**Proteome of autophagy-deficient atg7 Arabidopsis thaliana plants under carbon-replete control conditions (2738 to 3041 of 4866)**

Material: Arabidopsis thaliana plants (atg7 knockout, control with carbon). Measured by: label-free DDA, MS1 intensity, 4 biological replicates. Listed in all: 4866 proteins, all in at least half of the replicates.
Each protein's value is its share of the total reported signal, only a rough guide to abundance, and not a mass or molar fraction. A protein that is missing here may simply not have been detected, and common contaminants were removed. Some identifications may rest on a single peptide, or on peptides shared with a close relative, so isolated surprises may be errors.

  Protein EARLY-RESPONSIVE TO DEHYDRATION 7, chloroplastic (ERD7) [O48832] — 12 ppm
  (thale cress) hypothetical protein (At1g14710) [AT1G14710] — 12 ppm
  Long chain acyl-CoA synthetase 9, chloroplastic (LACS9) [Q9CAP8] — 12 ppm
  NAD(P)H-quinone oxidoreductase subunit H, chloroplastic (ndhH) [P56753] — 12 ppm
  UDP-glucose 4-epimerase 4 (UGE4) [Q9C7W7] — 12 ppm
  PfkB-like carbohydrate kinase family protein (At4g28706) [AT4G28706] — 12 ppm
  Protein PIGMENT DEFECTIVE 338, chloroplastic (PDE338) [Q9M9H4] — 12 ppm
  Signal recognition particle 9 kDa protein (SRP9) [Q9SMU7] — 12 ppm
  Thioredoxin H2 (TRX2) [Q38879] — 12 ppm
  DNA damage-binding protein 1b (DDB1B) [O49552] — 12 ppm
  Uncharacterized protein At3g18940 (At3g18940) [AT3G18940] — 12 ppm
  Glucan endo-1,3-beta-glucosidase 5 (At4g31140) [Q9M088] — 12 ppm
  AT5G47860.1 — 12 ppm
  (thale cress) hypothetical protein (At5g52960) [AT5G52960] — 12 ppm
  Mitochondrial outer membrane protein porin 4 (VDAC4) [Q9FKM2] — 12 ppm
  Alpha-hydroxynitrile lyase (HNL) [Q9LFT6] — 12 ppm
  Uncharacterized protein (At4g33120) [AT4G33120] — 12 ppm
  At5g52190 (At5g52190) [AT5G52190] — 12 ppm
  Tubulin gamma-1 chain (TUBG1) [P38557] — 12 ppm
  Protein PLASTID TRANSCRIPTIONALLY ACTIVE 16, chloroplastic (PTAC16) [Q9STF2] — 12 ppm
  AT3G59870.1 — 11 ppm
  Protein PHLOEM PROTEIN 2-LIKE A1 (PP2A1) [O81865] — 11 ppm
  Probable acyl-CoA dehydrogenase IBR3 (IBR3) [Q8RWZ3] — 11 ppm
  UDP-glycosyltransferase 71C2 (UGT71C2) [O82382] — 11 ppm
  65-kDa microtubule-associated protein 1 (MAP65-1) [Q9FLP0] — 11 ppm
  Regulator of chromosome condensation (RCC1) family protein (At5g11580) [AT5G11580] — 11 ppm
  GLABRA2 expression modulator (GEM) [Q8S8F8] — 11 ppm
  THUMP domain-containing protein (At5g12410) [AT5G12410] — 11 ppm
  Uncharacterized protein At1g32220, chloroplastic (At1g32220) [Q9FVR6] — 11 ppm
  UDP-glucuronic acid decarboxylase 4 (UXS4) [Q8S8T4] — 11 ppm
  Eukaryotic translation initiation factor 4G (EIF4G) [Q76E23] — 11 ppm
  HISTIDINE TRIAD NUCLEOTIDE-BINDING 2 (At1g31160) [AT1G31160] — 11 ppm
  INVOLVED IN rRNA PROCESSING 3, BPA1-Like 1 (AT4G17720.1) — 11 ppm
  Sphingosine-1-phosphate lyase (DPL1) [Q9C509] — 11 ppm
  (thale cress) hypothetical protein (At3g48140) [AT3G48140] — 11 ppm
  K(+) efflux antiporter 2, chloroplastic (KEA2) [O65272] — 11 ppm
  Tryptophan--tRNA ligase, chloroplastic/mitochondrial (OVA4) [Q8RXE9] — 11 ppm
  E3 UFM1-protein ligase 1 homolog (At3g46220) [Q9LX73] — 11 ppm
  tetratricopeptide repeat 2 (AT1G04130.1) — 11 ppm
  Protein HIGH CHLOROPHYLL FLUORESCENCE PHENOTYPE 244, chloroplastic (HCF244) [O65502] — 11 ppm
  Protein MODIFIED TRANSPORT TO THE VACUOLE 1 (MTV1) [Q9C5H4] — 11 ppm
  Glutathione hydrolase 3 (GGT3) [Q9M0G0] — 11 ppm
  At4g34412 (At4g34412) [AT4G34412] — 11 ppm
  Ferredoxin-thioredoxin reductase subunit A1, chloroplastic (FTRA1) [Q9FHL4] — 11 ppm
  Starch synthase 3, chloroplastic/amyloplastic (SS3) [F4IAG2] — 11 ppm
  Glucose-6-phosphate 1-dehydrogenase 3, chloroplastic (G6PD3) [Q8L743] — 11 ppm
  Vacuolar protein sorting-associated protein 52 A (VPS52) [Q94KD3] — 11 ppm
  Cytochrome c oxidase subunit 5b-1, mitochondrial (COX5B-1) [Q9LW15] — 11 ppm
  Glycolate oxidase 3 (GLO5) [O49506] — 11 ppm
  Protein ENDOPLASMIC RETICULUM-ARRESTED PEN3 (EAP3) [Q9S7R7] — 11 ppm
  Small COPII coat GTPase SAR1B (SAR1B) [Q01474] — 11 ppm
  Putative clathrin assembly protein At2g25430 (At2g25430) [Q8LF20] — 11 ppm
  Peroxisomal (S)-2-hydroxyacid oxidase GLO4 (GLO4) [Q9LJH5] — 11 ppm
  Octicosapeptide/Phox/Bem1p family protein (At5g09620) [AT5G09620] — 11 ppm
  TrmE-type G domain-containing protein (At1g78010) [AT1G78010] — 11 ppm
  Uncharacterized protein At2g34460, chloroplastic (At2g34460) [Q8H124] — 11 ppm
  Mitochondrial import inner membrane translocase subunit TIM10 (TIM10) [Q9ZW33] — 11 ppm
  Polynucleotide adenylyltransferase family protein (At1g22660) [AT1G22660] — 11 ppm
  Cullin-4 (CUL4) [Q8LGH4] — 11 ppm
  ADP-ribosylation factor-like protein 8a (ARL8A) [Q8VY57] — 11 ppm
  S-adenosyl-L-methionine-dependent methyltransferases superfamily protein (At4g29590) [AT4G29590] — 11 ppm
  Uncharacterized protein (At1g02816) [AT1G02816] — 11 ppm
  unknown protein (At5g12240) [AT5G12240] — 11 ppm
  ADP,ATP carrier protein 2, mitochondrial (AAC2) [P40941] — 11 ppm
  EMBRYO DEFECTIVE 3120 (AT3G14900.1) — 11 ppm
  Neurochondrin family protein (At4g32050) [AT4G32050] — 11 ppm
  Probable ADP-ribosylation factor GTPase-activating protein AGD6 (AGD6) [Q9M354] — 11 ppm
  Uncharacterized protein At3g61260 (At3g61260) [Q9M2D8] — 11 ppm
  Protein transport protein SEC23 D (SEC23D) [Q9ZQH3] — 11 ppm
  MD-2-related lipid recognition domain-containing protein (At1g45015) [AT1G45015] — 11 ppm
  Polyadenylate-binding protein-interacting protein 10 (CID10) [Q9SG10] — 11 ppm
  Antitermination NusB domain-containing protein (At4g26370) [AT4G26370] — 11 ppm
  Probable mitochondrial-processing peptidase subunit alpha-2, chloroplastic/mitochondrial (MPPalpha2) [O04308] — 11 ppm
  M18 aspartyl aminopeptidase2 (At5g04710) [AT5G04710] — 11 ppm
  1,4-dihydroxy-2-naphthoyl-CoA synthase, peroxisomal (MENB) [Q8GYN9] — 11 ppm
  (thale cress) hypothetical protein (At5g10830) [AT5G10830] — 11 ppm
  Plant cysteine oxidase 3 (PCO3) [Q1G3U6] — 11 ppm
  Probable ribosome-binding factor A, chloroplastic (At4g34730) [O65693] — 11 ppm
  Protein BOLA2 (BOLA2) [Q9FIC3] — 11 ppm
  PI-PLC X domain-containing protein At5g67130 (At4g36945) [AT4G36945] — 11 ppm
  AT2G03140.12 — 11 ppm
  Putative transferase At4g12130, mitochondrial (At4g12130) [Q8L733] — 11 ppm
  3-oxoacyl-[acyl-carrier-protein] reductase, chloroplastic (At1g24360) [P33207] — 11 ppm
  Transmembrane emp24 domain-containing protein p24beta3 (At3g22845) [Q9LIL4] — 11 ppm
  Mitochondrial pyruvate carrier 1 (MPC1) [Q949R9] — 11 ppm
  Dolichyl-diphosphooligosaccharide--protein glycosyltransferase subunit 1B (OST1B) [Q9ZUA0] — 11 ppm
  Mitochondrial import receptor subunit TOM5 homolog (TOM5) [Q9SD80] — 11 ppm
  Probable galacturonosyltransferase 9 (GAUT9) [Q9FWA4] — 10 ppm
  Protein STRICTOSIDINE SYNTHASE-LIKE 12 (SSL12) [P94111] — 10 ppm
  Beta-galactosidase 10 (BGAL10) [Q9FN08] — 10 ppm
  Serine carboxypeptidase-like 50 (SCPL50) [Q9M9Q6] — 10 ppm
  Probable alpha,alpha-trehalose-phosphate synthase [UDP-forming] 10 (TPS10) [O80738] — 10 ppm
  Nudix hydrolase 1 (NUDT1) [Q9CA40] — 10 ppm
  (thale cress) hypothetical protein (At1g24610) [AT1G24610] — 10 ppm
  (thale cress) hypothetical protein (At5g42770) [AT5G42770] — 10 ppm
  Ubiquitin domain-containing protein DSK2b (DSK2B) [Q9SII8] — 10 ppm
  Probable small nuclear ribonucleoprotein F (At4g30220) [Q9SUM2] — 10 ppm
  Protein RETICULATA, chloroplastic (RE) [B9DFK5] — 10 ppm
  PsbP domain-containing protein 1, chloroplastic (PPD1) [O23403] — 10 ppm
  Large ribosomal subunit protein uL2mz, N-terminal part (RPL2-N) [P93311] — 10 ppm
  DEFECTIVE EMBRYO AND MERISTEMS 1 (At4g33400) [AT4G33400] — 10 ppm
  Peroxidase 39 (PER39) [Q9SUT2] — 10 ppm
  Prolyl 4-hydroxylase 5 (P4H5) [Q24JN5] — 10 ppm
  Tryptophan synthase beta chain 2, chloroplastic (TSB2) [P25269] — 10 ppm
  glucose-6-phosphate 1-epimerase (At3g01590) [AT3G01590] — 10 ppm
  At1g21350 (At1g21350) [AT1G21350] — 10 ppm
  Probable 3-beta-hydroxysteroid-Delta(8),Delta(7)-isomerase (At1g20050) [O48962] — 10 ppm
  Beta-D-glucan exohydrolase-like protein (At5g20950) [AT5G20950] — 10 ppm
  Jacalin-related lectin 20 (JAL20) [O80998] — 10 ppm
  ATP-dependent DNA helicase At3g02060, chloroplastic (At3g02060) [F4JFJ3] — 10 ppm
  At5g02050 (At5g02050) [AT5G02050] — 10 ppm
  MMS19 nucleotide excision repair protein homolog (MMS19) [Q0WVF8] — 10 ppm
  Probable calcium-binding protein CML20 (CML20) [O82659] — 10 ppm
  PsbP-like protein 1, chloroplastic (PPL1) [P82538] — 10 ppm
  2-oxoadipate dioxygenase/decarboxylase (At1g27030) [AT1G27030] — 10 ppm
  L-galactono-1,4-lactone dehydrogenase, mitochondrial (GLDH) [Q9SU56] — 10 ppm
  FT-interacting protein 4 (FTIP4) [Q9C8H3] — 10 ppm
  Small ribosomal subunit protein mS47 (At4g31810) [Q8RXN4] — 10 ppm
  Casein kinase II subunit alpha-1 (CKA1) [Q08467] — 10 ppm
  5'-deoxynucleotidase (At1g26160) [AT1G26160] — 10 ppm
  Probable NADH dehydrogenase [ubiquinone] 1 alpha subcomplex subunit 12 (At3g03100) [Q9M9M9] — 10 ppm
  Protein SGT1 homolog A (SGT1A) [Q9SUR9] — 10 ppm
  H/ACA ribonucleoprotein complex subunit 4 (CBF5) [Q9LD90] — 10 ppm
  Probable inactive receptor kinase RLK902 (RLK902) [Q9LVI6] — 10 ppm
  Protein METHYLENE BLUE SENSITIVITY 2 (MBS2) [Q9FFD8] — 10 ppm
  Calvin cycle protein CP12-2, chloroplastic (CP12-2) [Q9LZP9] — 10 ppm
  PYK10-binding protein 2 (PBP2) [O04313] — 10 ppm
  Protein POST-ILLUMINATION CHLOROPHYLL FLUORESCENCE INCREASE, chloroplastic (PIFI) [Q9LVZ5] — 10 ppm
  Phospholipase D delta (PLDDELTA) [Q9C5Y0] — 10 ppm
  5'-methylthioadenosine/S-adenosylhomocysteine nucleosidase (MTN2) [Q7XA67] — 10 ppm
  Pulmonary surfactant-associated protein B (At3g51730) [AT3G51730] — 10 ppm
  At3g10405 (At3g10405) [AT3G10405] — 10 ppm
  Molybdopterin synthase sulfur carrier subunit (At4g10100) [Q9S7A3] — 10 ppm
  Pentatricopeptide repeat (PPR) superfamily protein (At5g24060) [AT5G24060] — 9.9 ppm
  AT5G43400.1 — 9.9 ppm
  D-2-hydroxyglutarate dehydrogenase, mitochondrial (D2HGDH) [O23240] — 9.9 ppm
  Transmembrane 9 superfamily member 2 (TMN2) [Q940S0] — 9.9 ppm
  (thale cress) hypothetical protein (At1g47820) [AT1G47820] — 9.9 ppm
  Small ribosomal subunit protein mS86 (rPPR1) (PPR336) [Q8LE47] — 9.9 ppm
  Cytoplasmic 60S subunit biogenesis factor REI1 homolog 2 (REIL2) [Q9ZQ18] — 9.8 ppm
  Gamma-glutamylcyclotransferase 2-3 (GGCT2;3) [Q84QC1] — 9.8 ppm
  Pyridoxamine 5'-phosphate oxidase family protein (At2g04690) [AT2G04690] — 9.8 ppm
  Vacuolar protein sorting-associated protein 29 (VPS29) [Q9STT2] — 9.8 ppm
  AT5G16660.1 — 9.8 ppm
  NADH dehydrogenase [ubiquinone] 1 beta subcomplex subunit 3-B (At1g14450) [Q9M9R9] — 9.8 ppm
  DNA-directed RNA polymerases II, IV and V subunit 10 (NRPB10) [Q8LFJ6] — 9.8 ppm
  Calcium-dependent lipid-binding protein (CLB) [Q9LEX1] — 9.8 ppm
  Threonine--tRNA ligase, chloroplastic/mitochondrial 2 (EMB2761) [F4IFC5] — 9.7 ppm
  Phosphoesterase (At5g58200) [AT5G58200] — 9.7 ppm
  Flavonol synthase/flavanone 3-hydroxylase (FLS1) [Q96330] — 9.7 ppm
  Cysteine proteinase inhibitor 4 (CYS4) [Q84WT8] — 9.7 ppm
  Oleoyl-acyl carrier protein thioesterase 2, chloroplastic (FATA2) [Q9SV64] — 9.7 ppm
  Large ribosomal subunit protein mL102 (rPPR5) (At2g37230) [Q9ZUU3] — 9.7 ppm
  DNA-directed RNA polymerase II subunit RPB1 (NRPB1) [P18616] — 9.6 ppm
  Peroxidase 3 (PER3) [O23044] — 9.6 ppm
  Response to Oligogalacturonide-2 (At5g65950) [AT5G65950] — 9.6 ppm
  RNA-binding (RRM/RBD/RNP motifs) family protein (At4g13860) [AT4G13860] — 9.6 ppm
  Transcription factor VOZ2 (VOZ2) [Q9SLB9] — 9.6 ppm
  Electron transporter, putative (DUF179) (At1g33780) [AT1G33780] — 9.6 ppm
  Nudix hydrolase 19, chloroplastic (NUDT19) [Q94A82] — 9.6 ppm
  Phosphoglucan phosphatase LSF1, chloroplastic (LSF1) [F4J117] — 9.5 ppm
  Deoxyhypusine hydroxylase (At3g58180) [Q94JW0] — 9.5 ppm
  tetratricopeptide repeat 4 (AT1G04530.1) — 9.5 ppm
  (thale cress) hypothetical protein (At3g03570) [AT3G03570] — 9.5 ppm
  Purple acid phosphatase 4 (PAP4) [Q8VYU7] — 9.5 ppm
  Monofunctional riboflavin biosynthesis protein RIBA 2, chloroplastic (RIBA2) [Q6NLQ7] — 9.5 ppm
  Ubiquitin-like protein 5 (UBL5) [Q9FGZ9] — 9.5 ppm
  Thioredoxin M3, chloroplastic (GAT1) [Q9SEU7] — 9.5 ppm
  exocyst subunit exo70 family protein D2 (AT1G54090.1) — 9.5 ppm
  Bifunctional TENA-E protein (TENA_E) [Q9ASY9] — 9.5 ppm
  Protein TRIGALACTOSYLDIACYLGLYCEROL 2, chloroplastic (TGD2) [Q9LTR2] — 9.4 ppm
  Transmembrane emp24 domain-containing protein p24beta2 (At3g07680) [Q9S7M9] — 9.4 ppm
  AT2G47960.1 — 9.4 ppm
  Protein WHAT'S THIS FACTOR 1 homolog, chloroplastic (At4g01037) [A0MFS5] — 9.4 ppm
  AT5G64670.1 — 9.4 ppm
  Multiprotein-bridging factor 1a (MBF1A) [Q9SJI8] — 9.3 ppm
  Immune-associated nucleotide-binding protein 9 (IAN9) [F4HT21] — 9.3 ppm
  Non-specific lipid transfer protein GPI-anchored 11 (LTPG11) [Q9ZQI8] — 9.3 ppm
  Protein LURP-one-related 12 (At3g15810) [Q9LVZ8] — 9.3 ppm
  NAD(P)H-quinone oxidoreductase subunit I, chloroplastic (ndhI) [P56755] — 9.3 ppm
  NADH dehydrogenase [ubiquinone] 1 beta subcomplex subunit 10-B (At3g18410) [Q94C12] — 9.3 ppm
  Protein DUF642 L-GALACTONO-1,4-LACTONE-RESPONSIVE GENE 2 (DGR2) [Q94F20] — 9.3 ppm
  GDSL esterase/lipase At1g28580 (At1g28580) [Q9FXJ2] — 9.3 ppm
  embryo defective 2004 (At1g10510) [AT1G10510] — 9.3 ppm
  Heterogeneous nuclear ribonucleoprotein Q (LIF2) [Q9ASP6] — 9.3 ppm
  Elongator complex protein 1 (ELP1) [Q9FNA4] — 9.3 ppm
  LIM domain-containing protein WLIM1 (WLIM1) [Q94JX5] — 9.3 ppm
  Copia-like retroelement pol polyprotein (At2g19680) [AT2G19680] — 9.3 ppm
  Electron transfer flavoprotein subunit alpha, mitochondrial (ETFA) [Q9C6I6] — 9.2 ppm
  Histone deacetylase 5 (HDA5) [Q8RX28] — 9.2 ppm
  (thale cress) hypothetical protein (At5g55530) [AT5G55530] — 9.2 ppm
  Embryo-specific protein ATS3A (ATS3A) [Q681K2] — 9.2 ppm
  Polyketide cyclase / dehydrase and lipid transport protein (At4g01650) [AT4G01650] — 9.2 ppm
  Intermediate cleaving peptidase 55, mitochondrial (ICP55) [F4HZG9] — 9.2 ppm
  Reticulon-like protein B5 (RTNLB5) [O82352] — 9.2 ppm
  TPR repeat-containing thioredoxin TDX (TDX) [Q8VWG7] — 9.2 ppm
  Plasma membrane-associated cation-binding protein 2 (PCAP2) [Q9LU05] — 9.2 ppm
  Proteasome subunit beta type-3-B (PBC2) [O81153] — 9.2 ppm
  Cell division cycle 5-like protein (CDC5) [P92948] — 9.2 ppm
  Photosystem II 5 kDa protein, chloroplastic (PSBT) [Q39195] — 9.2 ppm
  At3g13800 (At3g13800) [AT3G13800] — 9.2 ppm
  cell wall-plasma membrane linker protein (At3g22120) [AT3G22120] — 9.2 ppm
  Pyruvate dehydrogenase E1 component subunit beta-2, chloroplastic (PDH-E1 BETA) [Q9C6Z3] — 9.1 ppm
  rRNA methyltransferase 1, mitochondrial (At2g19870) [AT2G19870] — 9.1 ppm
  At1g19690 (At1g19690) [AT1G19690] — 9.1 ppm
  [Fructose-bisphosphate aldolase]-lysine N-methyltransferase, chloroplastic (LSMT-L) [Q9XI84] — 9.1 ppm
  Protein TIC 56, chloroplastic (TIC56) [Q7Y1W1] — 9.1 ppm
  Aspartokinase 2, chloroplastic (AK2) [O23653] — 9.1 ppm
  Protein argonaute 4 (AGO4) [Q9ZVD5] — 9.1 ppm
  Uncharacterized protein At2g35820 (At2g35820) [AT2G35820] — 9 ppm
  2-C-methyl-D-erythritol 4-phosphate cytidylyltransferase, chloroplastic (ISPD) [P69834] — 9 ppm
  Carboxymethylenebutenolidase homolog (At1g35420) [AT1G35420] — 9 ppm
  indole-3-glycerol-phosphate synthase (At5g48220) [AT5G48220] — 9 ppm
  (thale cress) hypothetical protein (At1g13690) [AT1G13690] — 9 ppm
  haem-binding protein 2, cytosolic heme (tetrapyrrole) binding protein 2 (AT2G37970.1) — 8.9 ppm
  Phosphoenolpyruvate carboxykinase (ATP) 2 (PCK2) [B5X574] — 8.9 ppm
  Plant UBX domain-containing protein 10 (PUX10) [Q9M0N1] — 8.9 ppm
  Casein kinase 1-like protein 1 (CKL1) [P42158] — 8.9 ppm
  Non-specific lipid transfer protein GPI-anchored 6 (LTPG6) [F4I082] — 8.9 ppm
  Peroxisome biogenesis protein 7 (PEX7) [Q9XF57] — 8.9 ppm
  Kinesin-like protein KIN-14K (KIN14K) [F4JX00] — 8.8 ppm
  Polygalacturonase Clade F 5 (At3g16850) [AT3G16850] — 8.8 ppm
  Synaptotagmin-1 (SYT1) [Q9SKR2] — 8.8 ppm
  Beta-galactosidase 6 (BGAL6) [Q9FFN4] — 8.8 ppm
  Glucose-1-phosphate adenylyltransferase large subunit 2, chloroplastic (APL2) [P55230] — 8.8 ppm
  PIGMENT DEFECTIVE 327 (AT4G30720.1) — 8.8 ppm
  At2g26370 (At2g26370) [AT2G26370] — 8.8 ppm
  COP9 signalosome complex subunit 8 (CSN8) [P43255] — 8.8 ppm
  Uncharacterized protein (At5g39080) [AT5G39080] — 8.8 ppm
  Rhodanese-like domain-containing protein 4, chloroplastic (STR4) [Q9M158] — 8.8 ppm
  Protein RETICULATA-RELATED 3, chloroplastic (RER3) [Q9C9Z2] — 8.7 ppm
  At4g05400 (At4g05400) [AT4G05400] — 8.7 ppm
  embryo defective 2738 (At3g12080) [AT3G12080] — 8.7 ppm
  Abscisic-aldehyde oxidase (AAO3) [Q7G9P4] — 8.7 ppm
  Probable aquaporin PIP1-4 (PIP1.4) [Q39196] — 8.7 ppm
  Leucine-rich repeat (LRR) family protein (At2g15320) [AT2G15320] — 8.7 ppm
  Uncharacterized GPI-anchored protein At3g06035 (At3g06035) [Q84MC0] — 8.7 ppm
  Rab escort protein 1 (REP) [Q8LLD4] — 8.7 ppm
  BAHD acyltransferase At5g47980 (BAHD1) [Q9FI40] — 8.7 ppm
  N-terminal acetyltransferase A complex catalytic subunit NAA10 (NAA10) [Q9FKI4] — 8.7 ppm
  Probable choline kinase 1 (CK1) [Q9M9H6] — 8.6 ppm
  Serine acetyltransferase 3, mitochondrial (SAT3) [Q39218] — 8.6 ppm
  Probable protein phosphatase 2C 21 (PPC4-2) [O81716] — 8.6 ppm
  Mitochondrial ATP-independent inner membrane protease subunit 2 (IMP1B) [Q84VZ6] — 8.6 ppm
  Adenylate kinase 5, chloroplastic (At5g35170) [Q8VYL1] — 8.6 ppm
  Arabidopsis thaliana EH domain containing protein 2 (At1g21630) [AT1G21630] — 8.6 ppm
  NifU-like protein 1, chloroplastic (NIFU1) [Q93W77] — 8.6 ppm
  Protein transport protein Sec61 subunit beta (At5g60460) [AT5G60460] — 8.6 ppm
  Large ribosomal subunit protein bL21m (RPL21M) [Q8L9A0] — 8.5 ppm
  ARM repeat superfamily protein (At4g31890) [AT4G31890] — 8.5 ppm
  Transcription termination factor MTERF4, chloroplastic (MTERF4) [Q9ZT96] — 8.5 ppm
  Actin-11 (ACT11) [P53496] — 8.5 ppm
  Putative transferase At1g60990, chloroplastic (At1g60990) [Q681Y3] — 8.5 ppm
  3-hydroxyacyl-[acyl-carrier-protein] dehydratase (At2g22230) [AT2G22230] — 8.5 ppm
  Alpha/beta-Hydrolases superfamily protein (At5g25770) [AT5G25770] — 8.5 ppm
  AT3g27570/MMJ24_12 (At3g27570) [AT3G27570] — 8.5 ppm
  Multifunctional methyltransferase subunit TRM112 homolog A (TRM112A) [Q8LFJ5] — 8.5 ppm
  Sialidase domain-containing protein (At5g57700) [AT5G57700] — 8.4 ppm
  CAAX prenyl protease 1 homolog (FACE1) [Q8RX88] — 8.4 ppm
  OVARIAN TUMOR DOMAIN-containing deubiquitinating enzyme 1 (OTU1) [Q8LG98] — 8.4 ppm
  Histone deacetylase HDT2 (HDT2) [Q56WH4] — 8.4 ppm
  Putative F-box/kelch-repeat protein At5g03000 (At5g03000) [Q9LYY5] — 8.4 ppm
  Receptor-like kinase TMK3 (TMK3) [Q9SIT1] — 8.4 ppm
  Protein-lysine N-methyltransferase At3g58470 (At3g58470) [AT3G58470] — 8.3 ppm
  Uncharacterized protein At2g39795, mitochondrial (At2g39795) [Q8W487] — 8.3 ppm
  Uclacyanin-2 (At2g44790) [O80517] — 8.3 ppm
  Probable ADP-ribosylation factor GTPase-activating protein AGD8 (AGD8) [Q8H100] — 8.3 ppm
  Ribulose bisphosphate carboxylase/oxygenase activase, chloroplastic (At1g73110) [AT1G73110] — 8.3 ppm
  ER membrane protein complex subunit 10 (At1g65270) [AT1G65270] — 8.3 ppm
  Beta-galactosidase 9 (BGAL9) [Q9SCV3] — 8.3 ppm
  AP-2 complex subunit mu (AP2M) [O23140] — 8.3 ppm
  Ubiquitin-conjugating enzyme E2 5 (UBC5) [P42749] — 8.2 ppm
  Serine/threonine-protein kinase 12 (BHP) [Q93Z30] — 8.2 ppm
  ER membrane protein complex subunit 2 (At3g04830) [AT3G04830] — 8.2 ppm
  Spermine synthase (SPMS) [Q94BN2] — 8.2 ppm
  ATP-dependent zinc metalloprotease FTSH 4, mitochondrial (FTSH4) [O80983] — 8.2 ppm
  (thale cress) hypothetical protein (At5g61220) [AT5G61220] — 8.2 ppm
  BAHD acyltransferase DCR (DCR) [Q9FF86] — 8.2 ppm
  AIG2-like protein D (AIG2LD) [A8MRP2] — 8.2 ppm
  Endoglucanase 22 (GH9B16) [Q9SVJ4] — 8.2 ppm
  16 kDa phloem protein 2 (PP16-2) [Q9C8S6] — 8.2 ppm
  Probable carboxylesterase 4, mitochondrial (CXE4) [Q9FX93] — 8.2 ppm
  ARM repeat superfamily protein (At3g15180) [AT3G15180] — 8.2 ppm
  Ribosomal L18p/L5e family protein (At3g20230) [AT3G20230] — 8.2 ppm
  Photosystem II repair protein PSB27-H1, chloroplastic (PSB27-1) [Q9LR64] — 8.2 ppm
  Developmentally-regulated G-protein 3 (DRG3) [Q9SVA6] — 8.1 ppm
  Protein REGULATOR OF FATTY ACID COMPOSITION 3, chloroplastic (RFC3) [Q948R9] — 8.1 ppm
  Tropinone reductase homolog At2g29360 (SDR) [Q9ZW19] — 8.1 ppm
  DNA-directed RNA polymerase subunit beta (rpoB) [P50546] — 8.1 ppm
  SKP1-like protein 1B (SKP1B) [Q9FHW7] — 8.1 ppm
  Probable inactive receptor kinase At5g58300 (At5g58300) [Q9LVM0] — 8.1 ppm
  Jacalin-related lectin 25 (JAL25) [O22829] — 8.1 ppm
  AT3G50590.1 — 8.1 ppm
  Probable dolichyl-diphosphooligosaccharide--protein glycosyltransferase subunit 3B (OST3B) [Q9SYB5] — 8.1 ppm
  Dormancy-associated protein homolog 1 (DRMH1) [P93017] — 8 ppm
  TOM1-like protein 2 (TOL2) [Q9LNC6] — 8 ppm
  modified transport to the vacuole 8, ADP-ribosylation factor like 5, ADP-ribosylation factor C1 (AT3G22950.2) — 8 ppm
  Protein FREE1 (FREE1) [Q9ASS2] — 8 ppm
  non-specific serine/threonine protein kinase (At4g23050) [AT4G23050] — 8 ppm
  Thylakoid lumenal 15.0 kDa protein 2, chloroplastic (At5g52970) [Q9LVV5] — 8 ppm
  Peptide methionine sulfoxide reductase B1, chloroplastic (MSRB1) [Q9C8M2] — 8 ppm
  Enoyl-CoA delta isomerase 3 (ECI3) [O23300] — 8 ppm
  RNA-binding protein Y14 (Y14) [F4I9J7] — 8 ppm
  Alanine aminotransferase 2, mitochondrial (ALAAT2) [Q9LDV4] — 8 ppm